## Slc30a2 (Proton-coupled zinc antiporter SLC30A2) in Mus musculus

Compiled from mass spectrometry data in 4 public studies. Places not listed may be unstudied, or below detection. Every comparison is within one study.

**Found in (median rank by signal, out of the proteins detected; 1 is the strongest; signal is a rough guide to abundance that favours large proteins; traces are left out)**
* testis	rank 3500 of 7200 (1 study)
* mast cells	rank 3900 of 6600 (1 study)
* pancreas	rank 5400 of 7900 (1 study)

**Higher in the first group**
* IL-4 vs untreated — cultured primary mouse mast cells — 2.2x (n=4)
* IgE and IL-4 vs untreated — cultured primary mouse mast cells — 2.4x (n=4)
* IL-4 and IL-33 vs untreated — cultured primary mouse mast cells — 2.9x (n=4)
* IgE, IL-4 and IL-33 vs untreated — cultured primary mouse mast cells — 3.5x (n=4)

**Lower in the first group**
* 48 h of epiblast-like cell induction vs untreated — mouse embryonic stem cells (E14TG2a) differentiated towards epiblast-like cells — quantified only in 0 min (n=4)
* 72 h of epiblast-like cell induction vs untreated — mouse embryonic stem cells (E14TG2a) differentiated towards epiblast-like cells — quantified only in 0 min (n=4)